**Folate pools in mouse MEL erythroleukemia cells after four days of folate restriction**

Mouse erythroleukemia (MEL) cells spent four days in RPMI with 100 nM folic acid, a mild restriction compared with control cultures held at 2,000 nM. Folates are vitamin-derived carriers of one-carbon units, feeding purine and thymidylate synthesis and the methionine cycle. A shortage of folate in people causes megaloblastic anemia, which reflects defective red-cell production.

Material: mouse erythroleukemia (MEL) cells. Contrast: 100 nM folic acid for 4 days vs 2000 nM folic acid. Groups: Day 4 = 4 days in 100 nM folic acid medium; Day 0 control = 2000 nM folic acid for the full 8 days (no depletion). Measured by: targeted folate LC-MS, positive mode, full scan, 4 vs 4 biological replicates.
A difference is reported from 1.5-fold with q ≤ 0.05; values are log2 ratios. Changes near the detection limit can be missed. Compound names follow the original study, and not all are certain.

Of 6 compounds compared, none was higher and 6 lower in “Day 4” than in “Day 0 control”.

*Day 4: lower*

| Molecule | Log2 ratio | Replicates agreeing |
| --- | --- | --- |
| Tetrahydrofolic acid | -5.2 | 4/4 |
| 5-Methyltetrahydrofolate | -5.1 | 4/4 |
| 10-Formyltetrahydrofolic acid | -4.1 | 4/4 |
| 5-Formyltetrahydrofolic acid | -4.0 | 4/4 |
| Folic acid | -3.7 | 4/4 |
| 5,10-Methylenetetrahydrofolic acid | -3.5 | 4/4 |

Tetrahydrofolate and 5-methyl-THF fall by more than 30-fold after four days, clearly more than folic acid or 5,10-methylene-THF (about 11- to 13-fold). The two formyl-THF isomers change by almost exactly the same amount, which may reflect incomplete separation of these isobaric species.